## Mouse liver polar metabolites at ZT23 after daytime versus nighttime restricted feeding (HILIC negative mode)

Male C57BL/6 mice were fed only during the light phase (ZT0-12) or only during the dark phase (ZT12-24) for three weeks, and livers were sampled at ZT23, just before lights on. At this time the night-fed mice are at the end of their feeding window and the day-fed mice have been without food for about eleven hours. The work addresses how feeding time affects the hexosamine biosynthetic pathway, which makes UDP-GlcNAc for O-GlcNAcylation.

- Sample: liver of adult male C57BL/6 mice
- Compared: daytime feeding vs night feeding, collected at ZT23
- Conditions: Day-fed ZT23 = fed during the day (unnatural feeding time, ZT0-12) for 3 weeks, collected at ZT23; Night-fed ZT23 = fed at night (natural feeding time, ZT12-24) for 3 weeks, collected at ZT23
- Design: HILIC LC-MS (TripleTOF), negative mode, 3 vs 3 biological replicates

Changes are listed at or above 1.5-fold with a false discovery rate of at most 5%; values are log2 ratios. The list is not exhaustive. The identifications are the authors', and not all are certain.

Of 52 compounds compared, 4 were higher and 2 lower in “Day-fed ZT23” than in “Night-fed ZT23”.

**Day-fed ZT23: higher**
- Erythronolactone	+3.9
- UDP-glucuronic acid	+2.6
- UDP-galactose	+2.1
- Adenosine	+1.2

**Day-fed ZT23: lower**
- Adenylosuccinic acid	-1.5
- Docosahexaenoic acid	-1.1

Two nucleotide sugars derived from UDP-glucose, UDP-glucuronic acid and UDP-galactose, are higher in the fasted day-fed livers. Adenylosuccinic acid, an intermediate of purine synthesis, is lower.